## A0A287H8R8 (Uncharacterized protein) in Hordeum vulgare

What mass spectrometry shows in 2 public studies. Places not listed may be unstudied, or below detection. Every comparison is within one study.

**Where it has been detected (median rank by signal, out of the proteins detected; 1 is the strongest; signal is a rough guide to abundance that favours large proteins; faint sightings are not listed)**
- root tip [rank 55 of 3900 (1 study)]
- shoot [rank 140 of 1800 (1 study)]
- root [rank 170 of 1900 (1 study)]

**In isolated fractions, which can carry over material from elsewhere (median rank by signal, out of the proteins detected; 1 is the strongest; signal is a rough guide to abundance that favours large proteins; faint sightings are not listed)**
- root tip, chromosome-depleted fraction [rank 680 of 4200 (1 study)]
- root tip, chromosomes [rank 820 of 3400 (1 study)]